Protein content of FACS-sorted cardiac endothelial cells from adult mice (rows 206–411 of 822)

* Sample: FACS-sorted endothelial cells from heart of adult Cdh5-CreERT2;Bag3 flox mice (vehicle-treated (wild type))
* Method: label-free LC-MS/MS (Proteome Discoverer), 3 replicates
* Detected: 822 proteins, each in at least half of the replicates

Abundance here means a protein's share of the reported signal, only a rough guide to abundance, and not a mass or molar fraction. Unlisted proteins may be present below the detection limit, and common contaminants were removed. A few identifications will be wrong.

* Cat Catalase — 0.039%
* Ctnnd1 Catenin delta 1 — 0.039%
* Pdhb Pyruvate dehydrogenase E1 component subunit beta, mitochondrial — 0.039%
* Acadm Medium-chain specific acyl-CoA dehydrogenase, mitochondrial — 0.039%
* Pof1b Protein POF1B — 0.038%
* Rab1a Ras-related protein Rab-1A — 0.038%
* Ca4 Carbonic anhydrase 4 — 0.038%
* Ddx39b Spliceosome RNA helicase Ddx39b — 0.038%
* Entpd1 Ectonucleoside triphosphate diphosphohydrolase 1 — 0.038%
* Etfa Electron transfer flavoprotein subunit alpha, mitochondrial — 0.038%
* Ckmt2 Creatine kinase S-type, mitochondrial — 0.037%
* Cfl1 Cofilin-1 — 0.037%
* Prpf8 Pre-mRNA-processing-splicing factor 8 — 0.037%
* Pdha1 Pyruvate dehydrogenase E1 component subunit alpha, somatic form, mitochondrial — 0.037%
* Pgk1 Phosphoglycerate kinase 1 — 0.037%
* Tmed9 Transmembrane emp24 domain-containing protein 9 — 0.036%
* Hp1bp3 Heterochromatin protein 1-binding protein 3 — 0.036%
* Itga1 Integrin alpha-1 — 0.035%
* Sf3b3 Splicing factor 3B subunit 3 — 0.035%
* Rpn1 Dolichyl-diphosphooligosaccharide--protein glycosyltransferase subunit 1 — 0.035%
* Rpl6 Large ribosomal subunit protein eL6 — 0.035%
* Prdx3 Thioredoxin-dependent peroxide reductase, mitochondrial — 0.035%
* Pkp1 Plakophilin-1 — 0.035%
* Uqcrfs1 Cytochrome b-c1 complex subunit Rieske, mitochondrial — 0.034%
* Rpl7a Large ribosomal subunit protein eL8 — 0.034%
* Macroh2a2 Core histone macro-H2A.2 — 0.034%
* Itga6 Integrin alpha 6 — 0.034%
* Ckm Creatine kinase M-type — 0.034%
* Decr1 2,4-dienoyl-CoA reductase [(3E)-enoyl-CoA-producing], mitochondrial — 0.034%
* Tufm Elongation factor Tu, mitochondrial — 0.034%
* Actn1 Alpha-actinin-1 — 0.034%
* Srsf1 Serine/arginine-rich splicing factor 1 — 0.034%
* Icam2 Intercellular adhesion molecule 2 — 0.034%
* Dlat Dihydrolipoyllysine-residue acetyltransferase component of pyruvate dehydrogenase complex, mitochondrial — 0.034%
* Tjp1 Tight junction protein 1 — 0.034%
* Nme1 Nucleoside diphosphate kinase A — 0.034%
* Rps25 Small ribosomal subunit protein eS25 — 0.033%
* Hnrnpa1 Heterogeneous nuclear ribonucleoprotein A1 — 0.032%
* Rpl10a Large ribosomal subunit protein uL1 — 0.032%
* Rps20 Small ribosomal subunit protein uS10 — 0.032%
* Anxa7 Annexin — 0.032%
* Rpn2 Dolichyl-diphosphooligosaccharide--protein glycosyltransferase subunit 2 — 0.032%
* Sucla2 Succinate--CoA ligase [ADP-forming] subunit beta, mitochondrial — 0.031%
* Anp32a Acidic leucine-rich nuclear phosphoprotein 32 family member A — 0.031%
* Snrpd3 Small nuclear ribonucleoprotein Sm D3 — 0.031%
* Ctnnb1 Catenin beta-1 — 0.031%
* Dld Dihydrolipoyl dehydrogenase, mitochondrial — 0.031%
* Srsf5 Serine and arginine-rich splicing factor 5 — 0.031%
* Dlst Dihydrolipoyllysine-residue succinyltransferase component of 2-oxoglutarate dehydrogenase complex, mitochondrial — 0.03%
* Erh Enhancer of rudimentary homolog — 0.03%
* Hadh Hydroxyacyl-coenzyme A dehydrogenase, mitochondrial — 0.03%
* Slc25a5 ADP/ATP translocase 2 — 0.03%
* Fus RNA-binding protein FUS — 0.03%
* Pcbp1 Poly(rC)-binding protein 1 — 0.03%
* Hnrnpf Heterogeneous nuclear ribonucleoprotein F — 0.03%
* Hk1 Hexokinase-1 — 0.029%
* Phb1 Prohibitin 1 — 0.029%
* Acot2 Acyl-coenzyme A thioesterase 2, mitochondrial — 0.029%
* Lyn Tyrosine-protein kinase Lyn — 0.029%
* Rpl12 Large ribosomal subunit protein uL11 — 0.029%
* Ilk Scaffold protein ILK — 0.028%
* Hspa9 Stress-70 protein, mitochondrial — 0.028%
* Elavl1 ELAV-like protein 1 — 0.028%
* Capza2 F-actin-capping protein subunit alpha-2 — 0.028%
* Cyp2d22 Cytochrome P450 — 0.028%
* Tmed10 Transmembrane emp24 domain-containing protein 10 — 0.027%
* Samhd1 Deoxynucleoside triphosphate triphosphohydrolase SAMHD1 — 0.027%
* Psme1 Proteasome activator complex subunit 1 — 0.026%
* Cyp4b1 Cytochrome P450 4B1 — 0.026%
* Arf3 ADP-ribosylation factor 3 — 0.026%
* S100a10 Protein S100-A10 — 0.026%
* Etfdh Electron transfer flavoprotein-ubiquinone oxidoreductase, mitochondrial — 0.026%
* Npm1 Nucleophosmin — 0.026%
* Hal Histidine ammonia-lyase — 0.025%
* Fh Fumarate hydratase, mitochondrial — 0.025%
* Capzb F-actin-capping protein subunit beta — 0.025%
* Psma6 Proteasome subunit alpha type-6 — 0.025%
* S100a13 Protein S100-A13 — 0.024%
* Sypl1 Synaptophysin-like protein 1 — 0.024%
* Arhgdia Rho GDP-dissociation inhibitor 1 — 0.024%
* Smc1a Structural maintenance of chromosomes protein 1A — 0.024%
* Eftud2 116 kDa U5 small nuclear ribonucleoprotein component — 0.024%
* Smarcc2 SWI/SNF complex subunit SMARCC2 — 0.024%
* Esyt1 Extended synaptotagmin-1 — 0.024%
* Rras Ras-related protein R-Ras — 0.024%
* Acsl1 Long-chain-fatty-acid--CoA ligase — 0.023%
* Rplp0 Large ribosomal subunit protein uL10 — 0.023%
* Raly RNA-binding protein Raly — 0.023%
* Lrrc59 Leucine-rich repeat-containing protein 59 — 0.023%
* Rpl4 Large ribosomal subunit protein uL4 — 0.023%
* Tpi1 Triosephosphate isomerase — 0.023%
* Fmo1 Flavin-containing monooxygenase 1 — 0.023%
* Rsu1 Ras suppressor protein 1 — 0.023%
* Utrn Utrophin — 0.022%
* Snrpd1 Small nuclear ribonucleoprotein Sm D1 — 0.022%
* Rps13 Small ribosomal subunit protein uS15 — 0.022%
* Cox5a Cytochrome c oxidase subunit 5A, mitochondrial — 0.022%
* Vps35 Vacuolar protein sorting-associated protein 35 — 0.022%
* Slc25a12 Electrogenic aspartate/glutamate antiporter SLC25A12, mitochondrial — 0.022%
* Pdia6 Protein disulfide-isomerase A6 — 0.022%
* Khsrp Far upstream element-binding protein 2 — 0.022%
* Ddx3x ATP-dependent RNA helicase DDX3X — 0.022%
* Pgrmc1 Membrane-associated progesterone receptor component 1 — 0.022%
* Uqcrq Cytochrome b-c1 complex subunit 8 — 0.022%
* Psma7 Proteasome subunit alpha type-7 — 0.022%
* Gdi2 Rab GDP dissociation inhibitor beta — 0.022%
* Dusp3 Dual specificity protein phosphatase — 0.022%
* Snrpd2 Small nuclear ribonucleoprotein Sm D2 — 0.022%
* Mdh1 Malate dehydrogenase — 0.022%
* Fubp1 Far upstream element (FUSE) binding protein 1 — 0.021%
* Rps4x Small ribosomal subunit protein eS4 — 0.021%
* Hnrnpul2 Heterogeneous nuclear ribonucleoprotein U-like protein 2 — 0.021%
* Rpl18 Large ribosomal subunit protein eL18 — 0.021%
* Eif5a Eukaryotic translation initiation factor 5A-1 — 0.021%
* Anxa1 Annexin A1 — 0.021%
* Rpl13 Large ribosomal subunit protein eL13 — 0.021%
* Snrnp200 U5 small nuclear ribonucleoprotein 200 kDa helicase — 0.021%
* U2af2 Splicing factor U2AF 65 kDa subunit — 0.02%
* Capns1 Calpain small subunit 1 — 0.02%
* Idh3a Isocitrate dehydrogenase — 0.02%
* Rps16 Small ribosomal subunit protein uS9 — 0.02%
* Ttn Titin — 0.02%
* Clic5 Chloride intracellular channel protein — 0.02%
* Mapk3 Mitogen-activated protein kinase 3 — 0.02%
* Mecp2 Methyl-CpG-binding protein 2 — 0.02%
* Sf3b1 Splicing factor 3b, subunit 1 — 0.019%
* Rps15a Small ribosomal subunit protein uS8 — 0.019%
* Parvb Beta-parvin — 0.019%
* Tmem109 Voltage-gated monoatomic cation channel TMEM109 — 0.019%
* Rpl7 Large ribosomal subunit protein uL30 — 0.019%
* Gpd2 Glycerol-3-phosphate dehydrogenase — 0.019%
* Nono Non-POU domain-containing octamer-binding protein — 0.019%
* Gnas Guanine nucleotide-binding protein G(s) subunit alpha isoforms XLas — 0.019%
* Myl9 Myosin regulatory light polypeptide 9 — 0.019%
* Cisd1 CDGSH iron-sulfur domain-containing protein 1 — 0.019%
* Hpcal1 Hippocalcin-like protein 1 — 0.019%
* Ech1 Delta(3,5)-Delta(2,4)-dienoyl-CoA isomerase, mitochondrial — 0.019%
* Myh10 Myosin, heavy polypeptide 10, non-muscle — 0.019%
* Purb Transcriptional regulator protein Pur-beta — 0.019%
* Fbln1 Fibulin-1 — 0.018%
* Rpl11 Large ribosomal subunit protein uL5 — 0.018%
* Ndufv2 NADH dehydrogenase [ubiquinone] flavoprotein 2, mitochondrial — 0.018%
* Mta2 Metastasis-associated protein MTA2 — 0.017%
* Rpl23a Large ribosomal subunit protein uL23 — 0.017%
* Aldh3a2 Aldehyde dehydrogenase — 0.017%
* Pdia4 Protein disulfide-isomerase A4 — 0.017%
* Capn2 Calpain-2 catalytic subunit — 0.017%
* Gimap4 GTPase IMAP family member 4 — 0.017%
* Ssb Lupus La protein homolog — 0.017%
* Sorbs1 Sorbin and SH3 domain containing 1 — 0.017%
* Casq2 Calsequestrin — 0.017%
* Srsf2 Serine/arginine-rich splicing factor 2 — 0.017%, seen in 2 of 3
* Prdx6 Peroxiredoxin-6 — 0.017%
* Ddost Dolichyl-diphosphooligosaccharide--protein glycosyltransferase 48 kDa subunit — 0.017%
* Rab5c Ras-related protein Rab-5C — 0.016%
* Ssr1 Translocon-associated protein subunit alpha — 0.016%
* Banf1 Barrier-to-autointegration factor — 0.016%
* Dync1i2 Cytoplasmic dynein 1 intermediate chain 2 — 0.016%
* Pecam1 Platelet/endothelial cell adhesion molecule 1 — 0.016%
* Ppm1f Protein phosphatase 1F — 0.016%
* Sun1 SUN domain-containing protein 1 — 0.016%
* Cct2 T-complex protein 1 subunit beta — 0.016%
* Rpl3 Large ribosomal subunit protein uL3 — 0.016%
* Psma3 Proteasome subunit alpha type-3 — 0.016%
* Tmem43 Transmembrane protein 43 — 0.016%
* Psma5 Proteasome subunit alpha type-5 — 0.016%
* Calu Calumenin — 0.016%
* Sf3b2 Splicing factor 3B subunit 2 — 0.016%
* Cap1 Adenylyl cyclase-associated protein 1 — 0.016%
* Tmod3 Tropomodulin-3 — 0.016%
* Tagln2 Transgelin-2 — 0.015%
* Actr3 Actin-related protein 3 — 0.015%
* Cox5b-ps Cytochrome c oxidase subunit 5B, mitochondrial — 0.015%
* Rpl14 Large ribosomal subunit protein eL14 — 0.015%
* Rpl26 Large ribosomal subunit protein uL24 — 0.015%
* Trp53i11 Tumor protein p53-inducible protein 11 — 0.015%
* Syncrip Synaptotagmin binding, cytoplasmic RNA interacting protein — 0.015%
* Rbbp4 Histone-binding protein RBBP4 — 0.015%
* Bsg Basigin — 0.015%
* Ndufs5 NADH dehydrogenase [ubiquinone] iron-sulfur protein 5 — 0.015%
* Hnrnpa0 Heterogeneous nuclear ribonucleoprotein A0 — 0.015%
* Lum Lumican — 0.015%
* Scn7a Sodium channel protein type 7 subunit alpha — 0.015%
* Cmpk2 UMP-CMP kinase 2, mitochondrial — 0.015%
* Rdx Radixin — 0.015%
* Pakap Paralemmin A kinase anchor protein — 0.015%
* Rpl24 Large ribosomal subunit protein eL24 — 0.015%
* Eif4a3l2 Eukaryotic initiation factor 4A-III — 0.015%, seen in 2 of 3
* Sdhb Succinate dehydrogenase [ubiquinone] iron-sulfur subunit, mitochondrial — 0.015%
* Gvin1 GTPase, very large interferon inducible 1 — 0.014%
* Cct6a T-complex protein 1 subunit zeta — 0.014%
* Rbm14 RNA-binding protein 14 — 0.014%
* NP_112419 — 0.014%
* Dnm2 dynamin GTPase — 0.014%
* Eno3 Beta-enolase — 0.014%
* Atp5pd ATP synthase peripheral stalk subunit d, mitochondrial — 0.014%
* Septin9 Septin-9 — 0.014%
* Ralb Ras-related protein Ral-B — 0.014%
* Dhx15 ATP-dependent RNA helicase DHX15 — 0.014%
* NP_001185927 — 0.014%
* Eef1g Elongation factor 1-gamma — 0.014%
* Col6a1 Collagen alpha-1(VI) chain — 0.014%
* Rab8b Ras-related protein Rab-8B — 0.014%
* Ruvbl1 RuvB-like 1 — 0.014%
* Khdrbs1 KH domain-containing, RNA-binding, signal transduction-associated protein 1 — 0.014%
* H1-3 Histone H1.3 — 0.014%